== Equus caballus LOC111771821 (40S ribosomal protein S4) [A0A9L0SN31] ==

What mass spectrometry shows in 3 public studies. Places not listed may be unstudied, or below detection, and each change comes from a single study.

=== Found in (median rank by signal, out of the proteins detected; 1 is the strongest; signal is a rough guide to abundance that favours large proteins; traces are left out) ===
• articular cartilage; rank 220 of 3000 (1 study)
• superficial digital flexor tendon; rank 680 of 4600 (1 study)
• common digital extensor tendon; rank 720 of 3800 (1 study)
• deep digital flexor tendon; rank 770 of 3900 (1 study)
• synovial fluid; rank 380 of 670 (1 study)